Title: Bacillus subtilis ytmB (Uncharacterized protein YtmB) [O34365]

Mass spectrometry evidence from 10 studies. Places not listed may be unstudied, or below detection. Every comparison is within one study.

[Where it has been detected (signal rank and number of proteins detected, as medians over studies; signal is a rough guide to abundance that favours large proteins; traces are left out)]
- spores | no. 100 of 1300 (1 study)
- spores and germinating cells | no. 480 of 1500 (1 study)
- cultured cells | no. 740 of 1700 (7 studies, 350 to 880)
- pellicle biofilm | no. 1300 of 2500 (1 study)

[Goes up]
- 3% ethanol (60 min) vs untreated [Bacillus subtilis PY79 wild-type cells]: 2.5x (n=3)
- 3% ethanol (60 min) vs untreated, in stressosome deletion strain [Bacillus subtilis PY79 cells with clean deletion of rsbRA-rsbS and all other stressosome components]: 8.1x (n=3)
- 3% ethanol (60 min) vs untreated, in rsbRA/rsbS stop-codon strain [Bacillus subtilis PY79 cells with stop codons in rsbRA and rsbS and deletion of other stressosome components]: 9.4x (n=3)
- 20 h vs 8 h of biofilm growth [pellicle biofilm of Bacillus subtilis NCIB 3610]: 2.9x (n=3)
- 32 h vs 8 h of biofilm growth [pellicle biofilm of Bacillus subtilis NCIB 3610]: 3.1x (n=3)

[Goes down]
- rsbRA and rsbS stop codons with other stressosome component deletions vs wild type, untreated [Bacillus subtilis PY79 cells with stop codons in rsbRA and rsbS and deletion of other stressosome components vs Bacillus subtilis PY79 wild-type cells]: 1.6x (n=3)